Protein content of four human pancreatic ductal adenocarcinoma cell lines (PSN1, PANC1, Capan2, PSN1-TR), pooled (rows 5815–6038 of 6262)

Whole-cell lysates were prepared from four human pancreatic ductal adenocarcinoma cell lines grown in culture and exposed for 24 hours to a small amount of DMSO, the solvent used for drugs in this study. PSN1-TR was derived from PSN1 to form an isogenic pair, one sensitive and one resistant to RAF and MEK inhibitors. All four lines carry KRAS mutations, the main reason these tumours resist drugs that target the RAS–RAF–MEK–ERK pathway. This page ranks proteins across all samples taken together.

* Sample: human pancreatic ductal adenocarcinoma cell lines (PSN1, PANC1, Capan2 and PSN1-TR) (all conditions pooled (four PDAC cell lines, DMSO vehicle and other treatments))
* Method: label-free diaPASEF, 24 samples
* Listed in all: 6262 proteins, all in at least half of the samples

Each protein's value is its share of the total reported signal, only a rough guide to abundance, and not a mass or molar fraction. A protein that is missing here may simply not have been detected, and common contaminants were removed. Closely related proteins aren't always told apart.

rank	gene	description	share (ppm)	found in
5815	SLC35F6	Solute carrier family 35 member F6	12	20/24
5816	SMTN	Smoothelin	12	17/24
5817	INTS12	Integrator complex subunit 12	12	24/24
5818	ZNF516	Zinc finger protein 516	12	20/24
5819	TFAP4	Transcription factor AP-4	12	19/24
5820	ZNF460	Zinc finger protein 460	12	19/24
5821	USP33	Ubiquitin carboxyl-terminal hydrolase 33	12	21/24
5822	TRMT10A	tRNA methyltransferase 10 homolog A	12	16/24
5823	PCGF5	Polycomb group RING finger protein 5	12	14/24
5824	SYNJ1	Synaptojanin-1	12	22/24
5825	RIN2	Ras and Rab interactor 2	12	15/24
5826	MED13	Mediator of RNA polymerase II transcription subunit 13	12	23/24
5827	ITPRIPL2	Inositol 1,4,5-trisphosphate receptor-interacting protein-like 2	12	15/24
5828	RNF121	E3 ubiquitin ligase RNF121	12	15/24
5829	IFIT3	Interferon-induced protein with tetratricopeptide repeats 3	12	19/24
5830	ROBO1	Roundabout homolog 1	12	17/24
5831	RAI1	Retinoic acid-induced protein 1	12	24/24
5832	COQ7	NADPH-dependent 3-demethoxyubiquinone 3-hydroxylase, mitochondrial	12	12/24
5833	PRKAA2	5'-AMP-activated protein kinase catalytic subunit alpha-2	11	15/24
5834	SMYD2	N-lysine methyltransferase SMYD2	11	15/24
5835	ZMIZ1	Zinc finger MIZ domain-containing protein 1	11	16/24
5836	ZNF195	Zinc finger protein 195	11	14/24
5837	DAXX	Death domain-associated protein 6	11	18/24
5838	IFT70A	Intraflagellar transport protein 70A	11	14/24
5839	SERGEF	Secretion-regulating guanine nucleotide exchange factor	11	17/24
5840	SASS6	Spindle assembly abnormal protein 6 homolog	11	15/24
5841	E4F1	Transcription factor E4F1	11	17/24
5842	ARSB	Arylsulfatase B	11	14/24
5843	KIF20A	Kinesin-like protein KIF20A	11	15/24
5844	SCML2	Sex comb on midleg-like protein 2	11	13/24
5845	LCOR	Ligand-dependent corepressor	11	23/24
5846	YIF1B	Protein YIF1B	11	18/24
5847	PTK2B	Protein-tyrosine kinase 2-beta	11	13/24
5848	ATG2A	Autophagy-related protein 2 homolog A	11	24/24
5849	C2CD5	C2 domain-containing protein 5	11	19/24
5850	TRIM5	Tripartite motif-containing protein 5	11	13/24
5851	DDX60	Probable ATP-dependent RNA helicase DDX60	11	12/24
5852	GNB1L	Guanine nucleotide-binding protein subunit beta-like protein 1	11	21/24
5853	MCUB	Calcium uniporter regulatory subunit MCUb, mitochondrial	11	13/24
5854	ERCC1	DNA excision repair protein ERCC-1	11	14/24
5855	CCDC137	Coiled-coil domain-containing protein 137	11	14/24
5856	INO80	Chromatin-remodeling ATPase INO80	11	16/24
5857	CUTC	Copper homeostasis protein cutC homolog	11	24/24
5858	ZBTB14	Zinc finger and BTB domain-containing protein 14	11	22/24
5859	RGS14	Regulator of G-protein signaling 14	11	15/24
5860	NCAPH2	Condensin-2 complex subunit H2	11	14/24
5861	GPS2	G protein pathway suppressor 2	11	15/24
5862	STRA6	Receptor for retinol uptake STRA6	11	13/24
5863	OTULINL	Inactive ubiquitin thioesterase OTULINL	11	12/24
5864	CISD3	CDGSH iron-sulfur domain-containing protein 3, mitochondrial	11	14/24
5865	VMA22	Vacuolar ATPase assembly protein VMA22	11	15/24
5866	ZDHHC17	Palmitoyltransferase ZDHHC17	11	14/24
5867	SLC5A3	Sodium/myo-inositol cotransporter	11	16/24
5868	PLSCR1	Phospholipid scramblase 1	11	16/24
5869	DSTYK	Dual serine/threonine and tyrosine protein kinase	11	15/24
5870	UNC93B1	Protein unc-93 homolog B1	11	22/24
5871	TNFAIP1	BTB/POZ domain-containing adapter for CUL3-mediated RhoA degradation protein 2	11	17/24
5872	CRELD1	Protein disulfide isomerase CRELD1	11	19/24
5873	WEE1	Wee1-like protein kinase	11	15/24
5874	SIRT2	NAD-dependent protein deacetylase sirtuin-2	11	15/24
5875	CHD5	Chromodomain-helicase-DNA-binding protein 5	11	15/24
5876	EEF1AKMT4	EEF1A lysine methyltransferase 4	11	12/24
5877	MAP3K21	Mitogen-activated protein kinase kinase kinase 21	11	12/24
5878	HMGN5	High mobility group nucleosome-binding domain-containing protein 5	11	20/24
5879	OBSL1	Obscurin-like protein 1	11	17/24
5880	MTFMT	Methionyl-tRNA formyltransferase, mitochondrial	11	13/24
5881	COL12A1	Collagen alpha-1(XII) chain	11	15/24
5882	SLC6A6	Sodium- and chloride-dependent taurine transporter	11	21/24
5883	KDM4B	Lysine-specific demethylase 4B	11	13/24
5884	KIFC3	Kinesin-like protein KIFC3	11	14/24
5885	TEPSIN	AP-4 complex accessory subunit Tepsin	11	17/24
5886	MT1A	Metallothionein-1A	11	16/24
5887	RAP2C	Ras-related protein Rap-2c	11	14/24
5888	DHRS1	Dehydrogenase/reductase SDR family member 1	11	12/24
5889	IVNS1ABP	Influenza virus NS1A-binding protein	11	18/24
5890	MRPL22	Large ribosomal subunit protein uL22m	11	21/24
5891	WDR19	WD repeat-containing protein 19	11	15/24
5892	DAPK1	Death-associated protein kinase 1	11	12/24
5893	LRRC8D	Volume-regulated anion channel subunit LRRC8D	11	14/24
5894	RDH10	Retinol dehydrogenase 10	11	14/24
5895	ARL14EP	ARL14 effector protein	11	16/24
5896	FGFR1OP2	FGFR1 oncogene partner 2	11	14/24
5897	OSBPL5	Oxysterol-binding protein-related protein 5	11	17/24
5898	FOCAD	Focadhesin	11	14/24
5899	DCP2	m7GpppN-mRNA hydrolase	11	18/24
5900	ROR1	Inactive tyrosine-protein kinase transmembrane receptor ROR1	10	14/24
5901	YAE1	Protein YAE1 homolog	10	21/24
5902	TGFBR2	TGF-beta receptor type-2	10	13/24
5903	IKZF3	Zinc finger protein Aiolos	10	13/24
5904	AMZ2	Archaemetzincin-2	10	17/24
5905	NSD3	Histone-lysine N-methyltransferase NSD3	10	19/24
5906	KLHL36	Kelch-like protein 36	10	17/24
5907	FRMD5	FERM domain-containing protein 5	10	14/24
5908	AVEN	Cell death regulator Aven	10	21/24
5909	BCL9	B-cell CLL/lymphoma 9 protein	10	24/24
5910	FASTKD1	FAST kinase domain-containing protein 1, mitochondrial	10	16/24
5911	CLK3	Dual specificity protein kinase CLK3	10	19/24
5912	CNNM4	Metal transporter CNNM4	10	14/24
5913	KNL1	Outer kinetochore KNL1 complex subunit KNL1	10	19/24
5914	RNASEL	2-5A-dependent ribonuclease	10	14/24
5915	TNK2	Activated CDC42 kinase 1	10	12/24
5916	ERF	ETS domain-containing transcription factor ERF	10	19/24
5917	SMG6	Telomerase-binding protein EST1A	10	24/24
5918	GOLT1B	Vesicle transport protein GOT1B	10	14/24
5919	ATF7IP	Activating transcription factor 7-interacting protein 1	10	19/24
5920	YBEY	Endoribonuclease YbeY	10	13/24
5921	BPHL	Serine hydrolase BPHL	10	12/24
5922	DLGAP4	Disks large-associated protein 4	10	24/24
5923	TXNDC15	Thioredoxin domain-containing protein 15	10	21/24
5924	CAPN5	Calpain-5	10	21/24
5925	PCLAF	PCNA-associated factor	10	20/24
5926	DDHD1	Phospholipase DDHD1	10	14/24
5927	GLB1L2	Beta-galactosidase-1-like protein 2	10	14/24
5928	CHMP7	Charged multivesicular body protein 7	10	14/24
5929	MTMR10	Myotubularin-related protein 10	10	16/24
5930	FBXL19	F-box/LRR-repeat protein 19	10	13/24
5931	BRWD1	Bromodomain and WD repeat-containing protein 1	9.9	13/24
5932	TIMM10B	Mitochondrial import inner membrane translocase subunit Tim10 B	9.9	22/24
5933	UNC119B	Protein unc-119 homolog B	9.9	24/24
5934	BOD1	Biorientation of chromosomes in cell division protein 1	9.9	24/24
5935	TGFBR1	TGF-beta receptor type-1	9.9	18/24
5936	JUND	Transcription factor JunD	9.8	22/24
5937	MAP4K2	Mitogen-activated protein kinase kinase kinase kinase 2	9.8	14/24
5938	CCDC90B	Coiled-coil domain-containing protein 90B, mitochondrial	9.8	12/24
5939	MTHFR	Methylenetetrahydrofolate reductase (NADPH)	9.8	12/24
5940	RFLNA	Refilin-A	9.8	12/24
5941	ZNF16	Zinc finger protein 16	9.8	14/24
5942	ABITRAM	Protein Abitram	9.8	19/24
5943	COMMD10	COMM domain-containing protein 10	9.8	16/24
5944	GAN	Gigaxonin	9.8	12/24
5945	MMADHC	Cobalamin trafficking protein CblD	9.8	19/24
5946	IFT56	Intraflagellar transport protein 56	9.8	14/24
5947	LDLRAP1	Low density lipoprotein receptor adapter protein 1	9.8	15/24
5948	REST	RE1-silencing transcription factor	9.8	20/24
5949	NEK6	Serine/threonine-protein kinase Nek6	9.8	19/24
5950	ADAM15	Disintegrin and metalloproteinase domain-containing protein 15	9.8	12/24
5951	BACH1	Transcription regulator protein BACH1	9.8	13/24
5952	SLC38A1	Sodium-coupled neutral amino acid symporter 1	9.7	13/24
5953	ABCB6	ATP-binding cassette sub-family B member 6	9.7	12/24
5954	CDAN1	Codanin-1	9.7	12/24
5955	RUFY2	RUN and FYVE domain-containing protein 2	9.7	19/24
5956	IPO13	Importin-13	9.7	12/24
5957	STARD3	StAR-related lipid transfer protein 3	9.7	19/24
5958	TCF7L2	Transcription factor 7-like 2	9.7	14/24
5959	RFX5	DNA-binding protein RFX5	9.7	16/24
5960	HTRA2	Serine protease HTRA2, mitochondrial	9.6	13/24
5961	NAA30	N-alpha-acetyltransferase 30	9.6	23/24
5962	KAT6A	Histone acetyltransferase KAT6A	9.6	19/24
5963	GFER	FAD-linked sulfhydryl oxidase ALR	9.6	24/24
5964	AXIN1	Axin-1	9.6	12/24
5965	BCOR	BCL-6 corepressor	9.6	21/24
5966	CRIPT	Cysteine-rich PDZ-binding protein	9.6	20/24
5967	SLC1A4	Neutral amino acid transporter A	9.6	12/24
5968	DHRS11	Dehydrogenase/reductase SDR family member 11	9.6	13/24
5969	VWA1	von Willebrand factor A domain-containing protein 1	9.6	12/24
5970	DNAJB9	DnaJ homolog subfamily B member 9	9.5	22/24
5971	TBC1D24	TBC1 domain family member 24	9.5	13/24
5972	SLC39A6	Zinc transporter ZIP6	9.5	12/24
5973	TFPI	Tissue factor pathway inhibitor	9.5	22/24
5974	ARRB2	Beta-arrestin-2	9.4	24/24
5975	IGFBP6	Insulin-like growth factor-binding protein 6	9.4	13/24
5976	PIP5K1C	Phosphatidylinositol 4-phosphate 5-kinase type-1 gamma	9.4	21/24
5977	MT1E	Metallothionein-1E	9.4	21/24
5978	TCEAL1	Transcription elongation factor A protein-like 1	9.4	20/24
5979	KATNA1	Katanin p60 ATPase-containing subunit A1	9.4	15/24
5980	DNAJB2	DnaJ homolog subfamily B member 2	9.3	17/24
5981	KCTD5	BTB/POZ domain-containing protein KCTD5	9.3	24/24
5982	NRP1	Neuropilin-1	9.3	18/24
5983	TAF5L	TAF5-like RNA polymerase II p300/CBP-associated factor-associated factor 65 kDa subunit 5L	9.3	14/24
5984	PCGF3	Polycomb group RING finger protein 3	9.3	19/24
5985	JUNB	Transcription factor JunB	9.3	14/24
5986	DMAC2	Distal membrane-arm assembly complex protein 2	9.3	13/24
5987	ZNF22	Zinc finger protein 22	9.3	13/24
5988	ERBB2	Receptor tyrosine-protein kinase erbB-2	9.3	15/24
5989	ST3GAL1	CMP-N-acetylneuraminate-beta-galactosamide-alpha-2,3-sialyltransferase 1	9.3	13/24
5990	TUSC1	Tumor suppressor candidate gene 1 protein	9.2	12/24
5991	SLC39A14	Metal cation symporter ZIP14	9.2	12/24
5992	HDAC8	Histone deacetylase 8	9.2	15/24
5993	FIG4	Polyphosphoinositide phosphatase	9.2	14/24
5994	FDX1	Adrenodoxin, mitochondrial	9.2	13/24
5995	CRYZL1	Quinone oxidoreductase-like protein 1	9.2	24/24
5996	THTPA	Thiamine-triphosphatase	9.2	23/24
5997	IFT52	Intraflagellar transport protein 52 homolog	9.2	14/24
5998	ZNF668	Zinc finger protein 668	9.1	15/24
5999	CUEDC2	CUE domain-containing protein 2	9.1	12/24
6000	GPATCH2	G patch domain-containing protein 2	9.1	14/24
6001	AP4E1	AP-4 complex subunit epsilon-1	9.1	16/24
6002	OMA1	Metalloendopeptidase OMA1, mitochondrial	9.1	16/24
6003	SLU7	Pre-mRNA-splicing factor SLU7	9.1	13/24
6004	RCHY1	RING finger and CHY zinc finger domain-containing protein 1	9	16/24
6005	FBXL17	F-box/LRR-repeat protein 17	9	19/24
6006	LPCAT3	Lysophospholipid acyltransferase 5	9	14/24
6007	KNSTRN	Small kinetochore-associated protein	9	15/24
6008	RMI1	RecQ-mediated genome instability protein 1	9	20/24
6009	LATS1	Serine/threonine-protein kinase LATS1	8.9	20/24
6010	ALAS1	5-aminolevulinate synthase, non-specific, mitochondrial	8.9	20/24
6011	FAS	Tumor necrosis factor receptor superfamily member 6	8.9	22/24
6012	SDHAF3	Succinate dehydrogenase assembly factor 3, mitochondrial	8.9	13/24
6013	SLC27A1	Long-chain fatty acid transport protein 1	8.9	18/24
6014	FZD2	Frizzled-2	8.8	12/24
6015	ZC2HC1A	Zinc finger C2HC domain-containing protein 1A	8.8	23/24
6016	MED31	Mediator of RNA polymerase II transcription subunit 31	8.8	24/24
6017	AMDHD2	N-acetylglucosamine-6-phosphate deacetylase	8.8	20/24
6018	ARHGAP26	Rho GTPase-activating protein 26	8.8	21/24
6019	ASAH1	Acid ceramidase	8.8	14/24
6020	KIF1C	Kinesin-like protein KIF1C	8.8	22/24
6021	CXADR	Coxsackievirus and adenovirus receptor	8.7	12/24
6022	HAUS7	HAUS augmin-like complex subunit 7	8.7	24/24
6023	PCBD2	Pterin-4-alpha-carbinolamine dehydratase 2	8.7	16/24
6024	LAMP2	Lysosome-associated membrane glycoprotein 2	8.7	17/24
6025	PKIB	cAMP-dependent protein kinase inhibitor beta	8.7	12/24
6026	TARS3	Threonine--tRNA ligase 2, cytoplasmic	8.6	15/24
6027	MTCH1	Mitochondrial carrier homolog 1	8.6	18/24
6028	SNX14	Sorting nexin-14	8.6	12/24
6029	BRSK2	Serine/threonine-protein kinase BRSK2	8.6	13/24
6030	SSNA1	Microtubule nucleation factor SSNA1	8.6	16/24
6031	CAMSAP3	Calmodulin-regulated spectrin-associated protein 3	8.6	13/24
6032	SLC9A7	Sodium/hydrogen exchanger 7	8.6	22/24
6033	EVA1B	Protein eva-1 homolog B	8.6	12/24
6034	GZF1	GDNF-inducible zinc finger protein 1	8.6	14/24
6035	ASB1	Ankyrin repeat and SOCS box protein 1	8.6	16/24
6036	ZNF30	Zinc finger protein 30	8.6	14/24
6037	ACTR6	Actin-related protein 6	8.6	17/24
6038	IRAK2	Interleukin-1 receptor-associated kinase-like 2	8.6	12/24